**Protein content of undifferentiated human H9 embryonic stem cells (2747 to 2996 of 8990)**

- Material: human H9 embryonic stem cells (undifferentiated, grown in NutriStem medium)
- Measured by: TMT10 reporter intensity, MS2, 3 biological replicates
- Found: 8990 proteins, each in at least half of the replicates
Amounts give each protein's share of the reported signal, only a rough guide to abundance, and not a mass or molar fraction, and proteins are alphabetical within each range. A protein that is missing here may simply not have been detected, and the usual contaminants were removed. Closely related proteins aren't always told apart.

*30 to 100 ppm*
AARS2 (Alanine--tRNA ligase, mitochondrial); ABCD3 (ATP-binding cassette sub-family D member 3); ACAP2 (Arf-GAP with coiled-coil, ANK repeat and PH domain-containing protein 2); ACOX1 (Peroxisomal acyl-coenzyme A oxidase 1); ADO (2-aminoethanethiol dioxygenase); AGFG1 (Arf-GAP domain and FG repeat-containing protein 1); AGTPBP1 (Cytosolic carboxypeptidase 1); AKAP17A (A-kinase anchor protein 17A); AKR7A2 (Aflatoxin B1 aldehyde reductase member 2); AKT2 (RAC-beta serine/threonine-protein kinase); ALDH1L2 (Mitochondrial 10-formyltetrahydrofolate dehydrogenase); ASCC1 (Activating signal cointegrator 1 complex subunit 1); ATAD1 (Outer mitochondrial transmembrane helix translocase); ATAD3A (ATPase family AAA domain-containing protein 3A); ATG16L1 (Autophagy-related protein 16-1); ATG4B (Cysteine protease ATG4B); ATP5IF1 (ATPase inhibitor, mitochondrial); ATP6V1H (V-type proton ATPase subunit H); BAG5 (BAG family molecular chaperone regulator 5); BCAM (Basal cell adhesion molecule); BICD2 (Protein bicaudal D homolog 2); BRD2 (Bromodomain-containing protein 2); C15orf38-AP3S2 (Arpin); C1GALT1 (Glycoprotein-N-acetylgalactosamine 3-beta-galactosyltransferase 1); CACNA2D1 (Voltage-dependent calcium channel subunit alpha-2/delta-1); CC2D1A (Coiled-coil and C2 domain-containing protein 1A).
CCDC25 (Coiled-coil domain-containing protein 25); CCS (Copper chaperone for superoxide dismutase); CDKAL1 (Threonylcarbamoyladenosine tRNA methylthiotransferase); CEP192 (Centrosomal protein of 192 kDa); CEP43 (Centrosomal protein 43); CHMP2A (Charged multivesicular body protein 2a); CISD2 (CDGSH iron-sulfur domain-containing protein 2); CMBL (Carboxymethylenebutenolidase homolog); CNMD (Leukocyte cell-derived chemotaxin 1); CNOT4 (CCR4-NOT transcription complex subunit 4); COA3 (Cytochrome c oxidase assembly factor 3 homolog, mitochondrial); COG2 (Conserved oligomeric Golgi complex subunit 2); COL2A1 (Collagen alpha-1(II) chain); COPE (Coatomer subunit epsilon); CRABP2 (Cellular retinoic acid-binding protein 2); CTNNA2 (Catenin alpha-2); CYB5B (Cytochrome b5 type B); DBR1 (Lariat debranching enzyme); DCTN3 (Dynactin subunit 3); DCUN1D1 (DCN1-like protein 1); DDX28 (Probable ATP-dependent RNA helicase DDX28); DHRS4 (Dehydrogenase/reductase SDR family member 4); DHX33 (ATP-dependent RNA helicase DHX33); DMXL1 (DmX-like protein 1); DNAJB12 (DnaJ homolog subfamily B member 12); DNAJC1 (DnaJ homolog subfamily C member 1).
DNAJC19 (Mitochondrial import inner membrane translocase subunit TIM14); DOCK10 (Dedicator of cytokinesis protein 10); DPH5 (Diphthine methyl ester synthase); DSN1 (Kinetochore-associated protein DSN1 homolog); DVL2 (Segment polarity protein dishevelled homolog DVL-2); ECH1 (Delta(3,5)-Delta(2,4)-dienoyl-CoA isomerase, mitochondrial); EIF2B2 (Translation initiation factor eIF2B subunit beta); ENY2 (Transcription and mRNA export factor ENY2); EPHA2 (Ephrin type-A receptor 2); ERGIC1 (Endoplasmic reticulum-Golgi intermediate compartment protein 1); ERO1A (ERO1-like protein alpha); ESD (S-formylglutathione hydrolase); EXOSC1 (Exosome complex component CSL4); EXTL3 (Exostosin-like 3); FAM111B (Serine protease FAM111B); FBLN1 (Fibulin-1); FBLN2 (Fibulin-2); FKBP1A (Peptidyl-prolyl cis-trans isomerase FKBP1A); FNBP1 (Formin-binding protein 1); FOXRED1 (FAD-dependent oxidoreductase domain-containing protein 1); FSD1 (Fibronectin type III and SPRY domain-containing protein 1); GBA1 (Lysosomal acid glucosylceramidase); GCDH (Glutaryl-CoA dehydrogenase, mitochondrial); GCLC (Glutamate--cysteine ligase catalytic subunit); GDAP1 (Ganglioside-induced differentiation-associated protein 1); GINS1 (DNA replication complex GINS protein PSF1).
GNL1 (Guanine nucleotide-binding protein-like 1); GNPNAT1 (Glucosamine 6-phosphate N-acetyltransferase); GOPC (Golgi-associated PDZ and coiled-coil motif-containing protein); GPATCH8 (G patch domain-containing protein 8); GPC1 (Glypican-1); GSTO1 (Glutathione S-transferase omega-1); HAUS1 (HAUS augmin-like complex subunit 1); HEATR6 (HEAT repeat-containing protein 6); HEBP2 (Heme-binding protein 2); HELZ (Probable helicase with zinc finger domain); HERC1 (Probable E3 ubiquitin-protein ligase HERC1); HMGN4 (High mobility group nucleosome-binding domain-containing protein 4); HNRNPH2 (Heterogeneous nuclear ribonucleoprotein H2); HPF1 (Histone PARylation factor 1); HSDL1 (Inactive hydroxysteroid dehydrogenase-like protein 1); IGFBP2 (Insulin-like growth factor-binding protein 2); IKBIP (Inhibitor of nuclear factor kappa-B kinase-interacting protein); INTS12 (Integrator complex subunit 12); INTS3 (Integrator complex subunit 3); IRF2BPL (Probable E3 ubiquitin-protein ligase IRF2BPL); ISG20L2 (Interferon-stimulated 20 kDa exonuclease-like 2); ITGA5 (Integrin alpha-5); KANK2 (KN motif and ankyrin repeat domain-containing protein 2); KEAP1 (Kelch-like ECH-associated protein 1); KHDRBS3 (KH domain-containing, RNA-binding, signal transduction-associated protein 3); KIF3A (Kinesin-like protein KIF3A).
KIN (DNA/RNA-binding protein KIN17); KLC4 (Kinesin light chain 4); KNL1 (Outer kinetochore KNL1 complex subunit KNL1); KRR1 (KRR1 small subunit processome component homolog); L1RE1 (LINE-1 retrotransposable element ORF1 protein); LANCL1 (Glutathione S-transferase LANCL1); LIMK2 (LIM domain kinase 2); LRRFIP2 (Leucine-rich repeat flightless-interacting protein 2); LSM14A (Protein LSM14 homolog A); LSM2 (U6 snRNA-associated Sm-like protein LSm2); MAGT1 (Dolichyl-diphosphooligosaccharide--protein glycosyltransferase subunit MAGT1); MAK16 (Protein MAK16 homolog); MALT1 (Mucosa-associated lymphoid tissue lymphoma translocation protein 1); MCTS1 (Malignant T-cell-amplified sequence 1); MED14 (Mediator of RNA polymerase II transcription subunit 14); MEPCE (7SK snRNA methylphosphate capping enzyme); MICALL1 (MICAL-like protein 1); MIS18A (Protein Mis18-alpha); MORF4L2 (Mortality factor 4-like protein 2); MRC2 (C-type mannose receptor 2); MRPL47 (Large ribosomal subunit protein uL29m); MRPS15 (Small ribosomal subunit protein uS15m); MRPS23 (Small ribosomal subunit protein mS23); MRPS6 (Small ribosomal subunit protein bS6m); MT-CO2 (Cytochrome c oxidase subunit 2); MTHFS (5-formyltetrahydrofolate cyclo-ligase).
MTPAP (Poly(A) RNA polymerase, mitochondrial); MYDGF (Myeloid-derived growth factor); MYO10 (Unconventional myosin-X); NAPG (Gamma-soluble NSF attachment protein); NBEA (Neurobeachin); NCAM1 (Neural cell adhesion molecule 1); NCBP3 (Nuclear cap-binding protein subunit 3); NDUFS3 (NADH dehydrogenase [ubiquinone] iron-sulfur protein 3, mitochondrial); NDUFV2 (NADH dehydrogenase [ubiquinone] flavoprotein 2, mitochondrial); NOM1 (Nucleolar MIF4G domain-containing protein 1); NOS1AP (Carboxyl-terminal PDZ ligand of neuronal nitric oxide synthase protein); NQO1 (NAD(P)H dehydrogenase [quinone] 1); NRP2 (Neuropilin-2); NUB1 (NEDD8 ultimate buster 1); NUDCD3 (NudC domain-containing protein 3); OSBPL10 (Oxysterol-binding protein-related protein 10); OSBPL3 (Oxysterol-binding protein-related protein 3); PACS1 (Phosphofurin acidic cluster sorting protein 1); PBX1 (Pre-B-cell leukemia transcription factor 1); PDE12 (2',5'-phosphodiesterase 12); PEX19/DCAF8 (Peroxisomal biogenesis factor 19); PFDN5 (Prefoldin subunit 5); PHAX (Phosphorylated adapter RNA export protein); PIP4K2C (Phosphatidylinositol 5-phosphate 4-kinase type-2 gamma); PIP5K1C (Phosphatidylinositol 4-phosphate 5-kinase type-1 gamma); PKP2 (Plakophilin-2).
PNO1 (RNA-binding protein PNO1); POGLUT1 (Protein O-glucosyltransferase 1); POLR3C (DNA-directed RNA polymerase III subunit RPC3); POU2F1 (POU domain, class 2, transcription factor 1); PPIE (Peptidyl-prolyl cis-trans isomerase E); PPM1A (Protein phosphatase 1A); PPP1R21 (Protein phosphatase 1 regulatory subunit 21); PPP4R2 (Serine/threonine-protein phosphatase 4 regulatory subunit 2); PRKAR2B (cAMP-dependent protein kinase type II-beta regulatory subunit); PRKCA (Protein kinase C alpha type); PRKCI (Protein kinase C iota type); PRMT3 (Protein arginine N-methyltransferase 3); PROM1 (Prominin-1); PRPF38B (Pre-mRNA-splicing factor 38B); PRPF39 (Pre-mRNA-processing factor 39); PRPSAP1 (Phosphoribosyl pyrophosphate synthase-associated protein 1); PRR36 (Proline-rich protein 36); PSMB6 (Proteasome subunit beta type-6); PTPA (Serine/threonine-protein phosphatase 2A activator); PUDP (Pseudouridine-5'-phosphatase); RAB1B (Ras-related protein Rab-1B); RAB23 (Ras-related protein Rab-23); RABGEF1 (Rab5 GDP/GTP exchange factor); RABGGTA (Geranylgeranyl transferase type-2 subunit alpha); RACGAP1 (Rac GTPase-activating protein 1); RBM15B (Putative RNA-binding protein 15B).
RBP1 (Retinol-binding protein 1); RCN3 (Reticulocalbin-3); RECQL5 (ATP-dependent DNA helicase Q5); REEP5 (Receptor expression-enhancing protein 5); RFX1 (MHC class II regulatory factor RFX1); RIPK1 (Receptor-interacting serine/threonine-protein kinase 1); ROBO1 (Roundabout homolog 1); RP2 (Protein XRP2); RPS19BP1 (Active regulator of SIRT1); SALL1 (Sal-like protein 1); SAP30BP (SAP30-binding protein); SCAF1 (Splicing factor, arginine/serine-rich 19); SEC62 (Translocation protein SEC62); SERPINB1 (Leukocyte elastase inhibitor); SERPINB6 (Serpin B6); SFSWAP (Splicing factor, suppressor of white-apricot homolog); SH3BGRL (Adapter SH3BGRL); SH3BP1 (SH3 domain-binding protein 1); SH3GLB2 (Endophilin-B2); SKA3 (Spindle and kinetochore-associated protein 3); SLC2A1 (Solute carrier family 2, facilitated glucose transporter member 1); SLC44A2 (Choline transporter-like protein 2); SMPDL3B (Acid sphingomyelinase-like phosphodiesterase 3b); SNX3 (Sorting nexin-3); SOD2 (Superoxide dismutase [Mn], mitochondrial); SPAG7 (Sperm-associated antigen 7).
SPDL1 (Protein Spindly); STAG1 (Cohesin subunit SA-1); STK33 (Serine/threonine-protein kinase 33); STK39 (STE20/SPS1-related proline-alanine-rich protein kinase); STK4 (Serine/threonine-protein kinase 4); STRIP1 (Striatin-interacting protein 1); SUPV3L1 (ATP-dependent RNA helicase SUPV3L1, mitochondrial); SUZ12 (Polycomb protein SUZ12); TAF15 (TATA-binding protein-associated factor 2N); TAF4 (Transcription initiation factor TFIID subunit 4); TAF7 (Transcription initiation factor TFIID subunit 7); TAOK1 (Serine/threonine-protein kinase TAO1); TARBP2 (RISC-loading complex subunit TARBP2); TCAF1 (TRPM8 channel-associated factor 1); TDP1 (Tyrosyl-DNA phosphodiesterase 1); TM9SF2 (Transmembrane 9 superfamily member 2); TMEM33 (Transmembrane protein 33); TP53BP2 (Apoptosis-stimulating of p53 protein 2); TP53RK (EKC/KEOPS complex subunit TP53RK); TRAPPC12 (Trafficking protein particle complex subunit 12); TRUB1 (Pseudouridylate synthase TRUB1); TUBA4A (Tubulin alpha-4A chain); TUBG1/TUBG2 (Tubulin gamma-1 chain); UAP1 (UDP-N-acetylhexosamine pyrophosphorylase); UBE2G1 (Ubiquitin-conjugating enzyme E2 G1); UBE2Q1 (Ubiquitin-conjugating enzyme E2 Q1).
UBR1 (E3 ubiquitin-protein ligase UBR1); USP28 (Ubiquitin carboxyl-terminal hydrolase 28); VEZF1 (Vascular endothelial zinc finger 1); VPS36 (Vacuolar protein-sorting-associated protein 36); VRK2 (Serine/threonine-protein kinase VRK2); WDR62 (WD repeat-containing protein 62); WRN (Bifunctional 3'-5' exonuclease/ATP-dependent helicase WRN); XPC (DNA repair protein complementing XP-C cells); XRN1 (5'-3' exoribonuclease 1); XXYLT1 (Xyloside xylosyltransferase 1); YBX3 (Y-box-binding protein 3); ZCCHC8 (Zinc finger CCHC domain-containing protein 8); ZFYVE16 (Zinc finger FYVE domain-containing protein 16); ZNF423 (Zinc finger protein 423); ZNF451 (E3 SUMO-protein ligase ZNF451); ZWILCH (Protein zwilch homolog).